EEF1, Eukaryotic translation elongation factor 1 alpha 1, Chlamydomonas reinhardtii [A8HX38]

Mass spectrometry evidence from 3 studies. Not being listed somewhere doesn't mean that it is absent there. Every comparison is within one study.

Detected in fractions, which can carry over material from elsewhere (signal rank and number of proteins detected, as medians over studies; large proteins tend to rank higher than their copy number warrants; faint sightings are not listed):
* cultured cells, extracellular vesicles; no. 6 of 1400 (1 study)
* flagella, membrane and matrix; no. 4 of 560 (1 study)
* cultured cells, culture medium; no. 100 of 690 (1 study)